# Plasmodium falciparum PF3D7_1452600 (DCB domain-containing protein)

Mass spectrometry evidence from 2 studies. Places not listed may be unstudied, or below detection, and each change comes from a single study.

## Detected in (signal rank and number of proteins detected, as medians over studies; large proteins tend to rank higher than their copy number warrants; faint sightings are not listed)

• gametocytes [rank 2300 of 4300 (1 study)]
• cultured cells [rank 2800 of 4100 (1 study)]

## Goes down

• Plasmodium falciparum parasites in cultured human red blood cells, whole cell lysate | GID2 knockout vs wild type | 1.6× (n=5)

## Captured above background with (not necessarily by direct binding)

• streptavidin pull-downs from asynchronous blood-stage Plasmodium falciparum parasites with endogenously tagged AP4 mu subunit and N-terminally fused miniTurbo | rapalog vs no rapalog (N-terminal miniTurbo) | 2.1× (n=2)